**Whole-cell proteome of prion-free [pin-] Saccharomyces cerevisiae (rows 1–243 of 3898)**

Baker's yeast cells lacking the [PIN+] prion were lysed whole and their proteins measured by label-free mass spectrometry. In [PIN+] cells, the endogenous protein Rnq1 adopts an amyloid-like prion conformation. In yeast, polyglutamine-expanded huntingtin normally aggregates only in this state, so [pin-] cells serve as the prion-free background in this model of Huntington's disease aggregation. This study found that optogenetic clustering bypasses the prion requirement for detergent-resistant polyglutamine inclusions, but not for toxic polyglutamine oligomers, which accumulated specifically in [PIN+] cells.

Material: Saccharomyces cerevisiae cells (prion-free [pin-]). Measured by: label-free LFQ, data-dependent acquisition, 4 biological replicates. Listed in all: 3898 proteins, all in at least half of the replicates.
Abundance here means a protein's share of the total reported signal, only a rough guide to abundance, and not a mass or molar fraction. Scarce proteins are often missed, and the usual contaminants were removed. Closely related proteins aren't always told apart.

| symbol | accession | protein name | share (%) |
| --- | --- | --- | --- |
| TEF1 | P02994 | Elongation factor 1-alpha | 1.4 |
| EFT1 | P32324 | Elongation factor 2 | 1.3 |
| TDH3 | P00359 | Glyceraldehyde-3-phosphate dehydrogenase 3 | 1.3 |
| PDC1 | P06169 | Pyruvate decarboxylase isozyme 1 | 1.2 |
| PGK1 | P00560 | Phosphoglycerate kinase | 1.1 |
| CDC19 | P00549 | Pyruvate kinase 1 | 1 |
| ACC1 | Q00955 | Acetyl-CoA carboxylase | 0.95 |
| ENO2 | P00925 | Enolase 2 | 0.92 |
| YEF3 | P16521 | Elongation factor 3A | 0.81 |
| FAS1 | P07149 | Fatty acid synthase subunit beta | 0.81 |
| HSC82 | P15108 | ATP-dependent molecular chaperone HSC82 | 0.71 |
| ADH1 | P00330 | Alcohol dehydrogenase 1 | 0.71 |
| SSA2 | P10592 | Heat shock protein SSA2 | 0.67 |
| PMA1/PMA2 | P05030 | Plasma membrane ATPase 1 | 0.64 |
| SSE1 | P32589 | Heat shock protein homolog SSE1 | 0.62 |
| FAS2 | P19097 | Fatty acid synthase subunit alpha | 0.62 |
| TIF1 | P10081 | ATP-dependent RNA helicase eIF4A | 0.57 |
| VMA1 | P17255 | V-type proton ATPase catalytic subunit A | 0.57 |
| RPS1B | P23248 | Small ribosomal subunit protein eS1B | 0.55 |
| URA2 | P07259 | Multifunctional protein URA2 | 0.55 |
| ALD6 | P54115 | Magnesium-activated aldehyde dehydrogenase, cytosolic | 0.52 |
| SSB2 | P40150 | Ribosome-associated molecular chaperone SSB2 | 0.52 |
| TPI1 | P00942 | Triosephosphate isomerase | 0.51 |
| FBA1 | P14540 | Fructose-bisphosphate aldolase | 0.48 |
| PGI1 | P12709 | Glucose-6-phosphate isomerase | 0.45 |
| RPL3 | P14126 | Large ribosomal subunit protein uL3 | 0.45 |
| RPS3 | P05750 | Small ribosomal subunit protein uS3 | 0.44 |
| CPA2 | P03965 | Carbamoyl phosphate synthase arginine-specific large chain | 0.42 |
| RPS4B/RPS4A | P0CX36 | Small ribosomal subunit protein eS4B | 0.42 |
| PFK1 | P16861 | ATP-dependent 6-phosphofructokinase subunit alpha | 0.42 |
| HXK2 | P04807 | Hexokinase-2 | 0.4 |
| RPL4A | P10664 | Large ribosomal subunit protein uL4A | 0.4 |
| HSP60 | P19882 | Heat shock protein 60, mitochondrial | 0.4 |
| LEU1 | P07264 | 3-isopropylmalate dehydratase | 0.4 |
| SAH1 | P39954 | Adenosylhomocysteinase | 0.38 |
| SSZ1 | P38788 | Ribosome-associated complex subunit SSZ1 | 0.37 |
| RPS7A | P26786 | Small ribosomal subunit protein eS7A | 0.36 |
| ACT1 | P60010 | Actin | 0.34 |
| MET6 | P05694 | 5-methyltetrahydropteroyltriglutamate--homocysteine methyltransferase | 0.34 |
| GUS1 | P46655 | Glutamate--tRNA ligase, cytoplasmic | 0.34 |
| GDH1 | P07262 | NADP-specific glutamate dehydrogenase 1 | 0.33 |
| GND1 | P38720 | 6-phosphogluconate dehydrogenase, decarboxylating 1 | 0.33 |
| PFK2 | P16862 | ATP-dependent 6-phosphofructokinase subunit beta | 0.33 |
| GPP1 | P41277 | Glycerol-1-phosphate phosphohydrolase 1 | 0.33 |
| RPL28 | P02406 | Large ribosomal subunit protein uL15 | 0.32 |
| TEF4 | P36008 | Elongation factor 1-gamma 2 | 0.32 |
| CDC48 | P25694 | Cell division control protein 48 | 0.32 |
| TKL1 | P23254 | Transketolase 1 | 0.31 |
| BMH1 | P29311 | Protein BMH1 | 0.31 |
| RPS9B | P05755 | Small ribosomal subunit protein uS4B | 0.31 |
| ASC1 | P38011 | Small ribosomal subunit protein RACK1 | 0.3 |
| RPL6B | P05739 | Large ribosomal subunit protein eL6B | 0.3 |
| VAS1 | P07806 | Valine--tRNA ligase, mitochondrial | 0.3 |
| TSA1 | P34760 | Peroxiredoxin TSA1 | 0.29 |
| PAB1 | P04147 | Polyadenylate-binding protein, cytoplasmic and nuclear | 0.29 |
| RPL16B | P26785 | Large ribosomal subunit protein uL13B | 0.29 |
| RPP0 | P05317 | Large ribosomal subunit protein uL10 | 0.29 |
| RPL8B | P29453 | Large ribosomal subunit protein eL8B | 0.29 |
| ILS1 | P09436 | Isoleucine--tRNA ligase, cytoplasmic | 0.28 |
| SSC1 | P0CS90 | Import motor subunit, mitochondrial | 0.28 |
| LYS20 | P48570 | Homocitrate synthase, cytosolic isozyme | 0.27 |
| ILV5 | P06168 | Ketol-acid reductoisomerase, mitochondrial | 0.27 |
| SCP160 | P06105 | Protein SCP160 | 0.27 |
| GRS1 | P38088 | Glycine--tRNA ligase 1, mitochondrial | 0.27 |
| TAL1 | P15019 | Transaldolase | 0.26 |
| RPS19B/RPS19A | P07281 | Small ribosomal subunit protein eS19B | 0.26 |
| RPS2 | P25443 | Small ribosomal subunit protein uS5 | 0.26 |
| RPS0B | P46654 | Small ribosomal subunit protein uS2B | 0.26 |
| KRS1 | P15180 | Lysine--tRNA ligase, cytoplasmic | 0.26 |
| GCN1 | P33892 | eIF-2-alpha kinase activator GCN1 | 0.25 |
| RPS16B/RPS16A | P0CX52 | Small ribosomal subunit protein uS9B | 0.25 |
| RPL18B/RPL18A | P0CX50 | Large ribosomal subunit protein eL18B | 0.25 |
| ATP2 | P00830 | ATP synthase subunit beta, mitochondrial | 0.25 |
| RPL5 | P26321 | Large ribosomal subunit protein uL18 | 0.25 |
| CYS4 | P32582 | Cystathionine beta-synthase | 0.24 |
| ALA1 | P40825 | Alanine--tRNA ligase, mitochondrial | 0.24 |
| IPP1 | P00817 | Inorganic pyrophosphatase | 0.24 |
| CDC60 | P26637 | Leucine--tRNA ligase, cytoplasmic | 0.24 |
| KAP123 | P40069 | Importin subunit beta-4 | 0.24 |
| RPS6B/RPS6A | P0CX38 | Small ribosomal subunit protein eS6B | 0.23 |
| DPS1 | P04802 | Aspartate--tRNA ligase, cytoplasmic | 0.23 |
| THS1 | P04801 | Threonine--tRNA ligase, cytoplasmic | 0.23 |
| RPL21A | Q02753 | Large ribosomal subunit protein eL21A | 0.23 |
| OLA1 | P38219 | Obg-like ATPase 1 | 0.23 |
| RPL32 | P38061 | Large ribosomal subunit protein eL32 | 0.22 |
| POR1 | P04840 | Non-selective voltage-gated ion channel 1 | 0.22 |
| ACS2 | P52910 | Acetyl-coenzyme A synthetase 2 | 0.22 |
| RPL7B | Q12213 | Large ribosomal subunit protein uL30B | 0.22 |
| PSA1 | P41940 | Mannose-1-phosphate guanyltransferase | 0.21 |
| RPL9A | P05738 | Large ribosomal subunit protein uL6A | 0.21 |
| GUA1 | P38625 | GMP synthase [glutamine-hydrolyzing] | 0.21 |
| RPS11B/RPS11A | P0CX48 | Small ribosomal subunit protein uS17B | 0.21 |
| CHC1 | P22137 | Clathrin heavy chain | 0.21 |
| YHB1 | P39676 | Flavohemoprotein | 0.21 |
| TY1B-JR2 | P47100 | Transposon Ty1-JR2 Gag-Pol polyprotein | 0.21 |
| RPS12 | P48589 | Small ribosomal subunit protein eS12 | 0.21 |
| SAM2 | P19358 | S-adenosylmethionine synthase 2 | 0.21 |
| ASN1 | P49089 | Asparagine synthetase [glutamine-hydrolyzing] 1 | 0.2 |
| RPS27B/RPS27A | P38711 | Small ribosomal subunit protein eS27B | 0.2 |
| SES1 | P07284 | Serine--tRNA ligase, cytoplasmic | 0.2 |
| BAT1 | P38891 | Branched-chain-amino-acid aminotransferase, mitochondrial | 0.2 |
| YHR020W | P38708 | Putative proline--tRNA ligase YHR020W | 0.2 |
| LYS9 | P38999 | Saccharopine dehydrogenase [NADP(+), L-glutamate-forming] | 0.2 |
| SEC53 | P07283 | Phosphomannomutase | 0.2 |
| VMA2 | P16140 | V-type proton ATPase subunit B | 0.2 |
| RPL12B/RPL12A | P0CX54 | Large ribosomal subunit protein uL11B | 0.2 |
| CYS3 | P31373 | Cystathionine gamma-lyase | 0.2 |
| SHM2 | P37291 | Serine hydroxymethyltransferase, cytosolic | 0.2 |
| THR4 | P16120 | Threonine synthase | 0.2 |
| PYC2 | P32327 | Pyruvate carboxylase 2 | 0.2 |
| ERG13 | P54839 | Hydroxymethylglutaryl-CoA synthase | 0.2 |
| HOM6 | P31116 | Homoserine dehydrogenase | 0.2 |
| HYP2 | P23301 | Eukaryotic translation initiation factor 5A-1 | 0.19 |
| ADK1 | P07170 | Adenylate kinase | 0.19 |
| RPL26B/RPL26A | P53221 | Large ribosomal subunit protein uL24B | 0.19 |
| PDI1 | P17967 | Protein disulfide-isomerase | 0.19 |
| RPS5 | P26783 | Small ribosomal subunit protein uS7 | 0.19 |
| RPS23B/RPS23A | P0CX30 | Small ribosomal subunit protein uS12B | 0.19 |
| MET17 | P06106 | Homocysteine/cysteine synthase | 0.19 |
| DLD3 | P39976 | D-2-hydroxyglutarate--pyruvate transhydrogenase DLD3 | 0.19 |
| ADE3 | P07245 | C-1-tetrahydrofolate synthase, cytoplasmic | 0.19 |
| ARG1 | P22768 | Argininosuccinate synthase | 0.19 |
| ENO1 | P00924 | Enolase 1 | 0.18 |
| TRR1 | P29509 | Thioredoxin reductase 1 | 0.18 |
| UBA1 | P22515 | Ubiquitin-activating enzyme E1 1 | 0.18 |
| ADE6 | P38972 | Phosphoribosylformylglycinamidine synthase | 0.18 |
| ARO1 | P08566 | Pentafunctional AROM polypeptide | 0.18 |
| RPL2B/RPL2A | P0CX46 | Large ribosomal subunit protein uL2B | 0.18 |
| ATP1 | P07251 | ATP synthase subunit alpha, mitochondrial | 0.18 |
| SOD1 | P00445 | Superoxide dismutase [Cu-Zn] | 0.18 |
| ADO1 | P47143 | Adenosine kinase | 0.18 |
| NOP56 | Q12460 | Nucleolar protein 56 | 0.17 |
| IMD4 | P50094 | Inosine-5'-monophosphate dehydrogenase 4 | 0.17 |
| STI1 | P15705 | Heat shock protein STI1 | 0.17 |
| YDR341C | Q05506 | Arginine--tRNA ligase, cytoplasmic | 0.17 |
| ILV3 | P39522 | Dihydroxy-acid dehydratase, mitochondrial | 0.17 |
| GPM1 | P00950 | Phosphoglycerate mutase 1 | 0.17 |
| DED81 | P38707 | Asparagine--tRNA ligase, cytoplasmic | 0.17 |
| TRX2 | P22803 | Thioredoxin-2 | 0.17 |
| VMA4 | P22203 | V-type proton ATPase subunit E | 0.17 |
| RPS18B/RPS18A | P0CX56 | Small ribosomal subunit protein uS13B | 0.17 |
| RPL15A | P05748 | Large ribosomal subunit protein eL15A | 0.17 |
| RPL11B/RPL11A | Q3E757 | Large ribosomal subunit protein uL5B | 0.17 |
| ILV2 | P07342 | Acetolactate synthase catalytic subunit, mitochondrial | 0.17 |
| ACO1 | P19414 | Aconitate hydratase, mitochondrial | 0.16 |
| RPG1 | P38249 | Eukaryotic translation initiation factor 3 subunit A | 0.16 |
| EFB1 | P32471 | Elongation factor 1-beta | 0.16 |
| RPL14B | P38754 | Large ribosomal subunit protein eL14B | 0.16 |
| PET9 | P18239 | ADP,ATP carrier protein 2 | 0.16 |
| RRP5 | Q05022 | rRNA biogenesis protein RRP5 | 0.16 |
| ARO8 | P53090 | Aromatic/aminoadipate aminotransferase 1 | 0.16 |
| ERG20 | P08524 | Farnesyl pyrophosphate synthase | 0.15 |
| ERG10 | P41338 | Acetyl-CoA acetyltransferase | 0.15 |
| SUB2 | Q07478 | ATP-dependent RNA helicase SUB2 | 0.15 |
| ARC1 | P46672 | tRNA-aminoacylation cofactor ARC1 | 0.15 |
| KAR2 | P16474 | Endoplasmic reticulum chaperone BiP | 0.15 |
| RPL20B/RPL20A | P0CX24 | Large ribosomal subunit protein eL20B | 0.15 |
| RPS31/RPL40B/RPL40A/… | P05759 | Ubiquitin-ribosomal protein eS31 fusion protein | 0.15 |
| OYE2 | Q03558 | NADPH dehydrogenase 2 | 0.15 |
| NOP58 | Q12499 | Nucleolar protein 58 | 0.15 |
| BGL2 | P15703 | Glucan 1,3-beta-glucosidase | 0.15 |
| SAM1 | P10659 | S-adenosylmethionine synthase 1 | 0.15 |
| RPL31A | P0C2H8 | Large ribosomal subunit protein eL31A | 0.14 |
| RPS17B/RPS17A | P14127 | Small ribosomal subunit protein eS17B | 0.14 |
| RPS24B/RPS24A | P0CX32 | Small ribosomal subunit protein eS24B | 0.14 |
| ADH6 | Q04894 | NADP-dependent alcohol dehydrogenase 6 | 0.14 |
| RPL23B/RPL23A | P0CX42 | Large ribosomal subunit protein uL14B | 0.14 |
| HTB2/HTB1 | P02294 | Histone H2B.2 | 0.14 |
| AHP1 | P38013 | Peroxiredoxin AHP1 | 0.14 |
| RPL19B/RPL19A | P0CX83 | Large ribosomal subunit protein eL19 | 0.14 |
| PYK2 | P52489 | Pyruvate kinase 2 | 0.14 |
| LYS12 | P40495 | Homoisocitrate dehydrogenase, mitochondrial | 0.14 |
| RPS28A/RPS28B | Q3E7X9 | Small ribosomal subunit protein eS28A | 0.14 |
| TRP5 | P00931 | Tryptophan synthase | 0.14 |
| RPL13A/RPL13B | Q12690 | Large ribosomal subunit protein eL13A | 0.14 |
| RPL35B/RPL35A | P0CX85 | Large ribosomal subunit protein uL29B | 0.14 |
| RPL1B/RPL1A | P0CX44 | Large ribosomal subunit protein uL1B | 0.13 |
| MES1 | P00958 | Methionine--tRNA ligase, cytoplasmic | 0.13 |
| RPP2B | P02400 | Large ribosomal subunit protein P2B | 0.13 |
| GLN4 | P13188 | Glutamine--tRNA ligase | 0.13 |
| REE1 | P40893 | Regulation of enolase protein 1 | 0.13 |
| GLK1 | P17709 | Glucokinase-1 | 0.13 |
| RPP2A | P05319 | Large ribosomal subunit protein P2A | 0.13 |
| CPR1 | P14832 | Peptidyl-prolyl cis-trans isomerase | 0.13 |
| ARO4 | P32449 | Phospho-2-dehydro-3-deoxyheptonate aldolase, tyrosine-inhibited | 0.13 |
| FPR1 | P20081 | FK506-binding protein 1 | 0.13 |
| FRS2 | P15625 | Phenylalanine--tRNA ligase alpha subunit | 0.13 |
| FRS1 | P15624 | Phenylalanine--tRNA ligase beta subunit | 0.13 |
| GLY1 | P37303 | Low specificity L-threonine aldolase | 0.13 |
| NIP1 | P32497 | Eukaryotic translation initiation factor 3 subunit C | 0.13 |
| ZUO1 | P32527 | Zuotin | 0.12 |
| HHF1 | P02309 | Histone H4 | 0.12 |
| GSP2 | P32836 | GTP-binding nuclear protein GSP2/CNR2 | 0.12 |
| RPS21B | Q3E754 | Small ribosomal subunit protein eS21B | 0.12 |
| RPL24A | P04449 | Large ribosomal subunit protein eL24A | 0.12 |
| RPS22B/RPS22A | Q3E7Y3 | Small ribosomal subunit protein uS8B | 0.12 |
| HOM2 | P13663 | Aspartate-semialdehyde dehydrogenase | 0.12 |
| CLU1 | Q03690 | Clustered mitochondria protein 1 | 0.12 |
| RPL10 | P41805 | Large ribosomal subunit protein uL16 | 0.12 |
| BAT2 | P47176 | Branched-chain-amino-acid aminotransferase, cytosolic | 0.12 |
| DUG1 | P43616 | Cys-Gly metallodipeptidase DUG1 | 0.12 |
| RPL17B | P46990 | Large ribosomal subunit protein uL22B | 0.12 |
| ASN2 | P49090 | Asparagine synthetase [glutamine-hydrolyzing] 2 | 0.12 |
| CIT1 | P00890 | Citrate synthase, mitochondrial | 0.12 |
| CCT3 | P39077 | T-complex protein 1 subunit gamma | 0.11 |
| HSP104 | P31539 | Heat shock protein 104 | 0.11 |
| RPS20 | P38701 | Small ribosomal subunit protein uS10 | 0.11 |
| LIA1 | P47120 | Deoxyhypusine hydroxylase | 0.11 |
| CCT4 | P39078 | T-complex protein 1 subunit delta | 0.11 |
| RTN1 | Q04947 | Reticulon-like protein 1 | 0.11 |
| CAR2 | P07991 | Ornithine aminotransferase | 0.11 |
| STM1 | P39015 | Suppressor protein STM1 | 0.11 |
| RNR4 | P49723 | Ribonucleoside-diphosphate reductase small chain 2 | 0.11 |
| PIL1 | P53252 | Sphingolipid long chain base-responsive protein PIL1 | 0.11 |
| IDP1 | P21954 | Isocitrate dehydrogenase [NADP], mitochondrial | 0.11 |
| TDH1 | P00360 | Glyceraldehyde-3-phosphate dehydrogenase 1 | 0.11 |
| RPL30 | P14120 | Large ribosomal subunit protein eL30 | 0.11 |
| ERG6 | P25087 | Sterol 24-C-methyltransferase ERG6 | 0.11 |
| LEU4 | P06208 | 2-isopropylmalate synthase | 0.11 |
| NOP1 | P15646 | rRNA 2'-O-methyltransferase fibrillarin | 0.11 |
| GCD11 | P32481 | Eukaryotic translation initiation factor 2 subunit gamma | 0.11 |
| SPE3 | Q12074 | Spermidine synthase SPE3 | 0.11 |
| DED1 | P06634 | ATP-dependent RNA helicase DED1 | 0.11 |
| RPL34A/RPL34B | P87262 | Large ribosomal subunit protein eL34A | 0.11 |
| VPS1 | P21576 | Vacuolar protein sorting-associated protein 1 | 0.1 |
| NEW1 | Q08972 | [NU+] prion formation protein 1 | 0.1 |
| BFR1 | P38934 | Nuclear segregation protein BFR1 | 0.1 |
| SHM1 | P37292 | Serine hydroxymethyltransferase, mitochondrial | 0.1 |
| RPS14B | P39516 | Small ribosomal subunit protein uS11B | 0.1 |
| AAT2 | P23542 | Aspartate aminotransferase, cytoplasmic | 0.1 |
| UGP1 | P32861 | UTP--glucose-1-phosphate uridylyltransferase | 0.1 |
| SEC31 | P38968 | Protein transport protein SEC31 | 0.1 |
| VMA13 | P41807 | V-type proton ATPase subunit H | 0.1 |
| ADE57 | P07244 | Bifunctional purine biosynthetic protein ADE5,7 | 0.1 |
| LEU2 | P04173 | 3-isopropylmalate dehydrogenase | 0.1 |
| RPL27B/RPL27A | P0C2H7 | Large ribosomal subunit protein eL27B | 0.1 |
| TSL1 | P38427 | Trehalose synthase complex regulatory subunit TSL1 | 0.1 |
| SSA1 | P10591 | Heat shock protein SSA1 | 0.1 |
| MAE1 | P36013 | NAD-dependent malic enzyme, mitochondrial | 0.1 |
| YDL124W | Q07551 | NADPH-dependent alpha-keto amide reductase | 0.1 |
| CAM1 | P29547 | Elongation factor 1-gamma 1 | 0.1 |
| RPS7B | P48164 | Small ribosomal subunit protein eS7B | 0.1 |
| YDJ1 | P25491 | Mitochondrial protein import protein MAS5 | 0.1 |

The most abundant proteins are the core machinery of fermenting yeast: glycolytic and fermentative enzymes (TDH3, PDC1, PGK1, CDC19, ENO2, ADH1, TPI1, FBA1), translation elongation factors (TEF1, EFT1, YEF3) and cytosolic chaperones (HSC82, SSA2, SSE1, SSB2). Acetyl-CoA carboxylase and both fatty acid synthase subunits also rank near the top, reflecting active lipid synthesis in growing cells.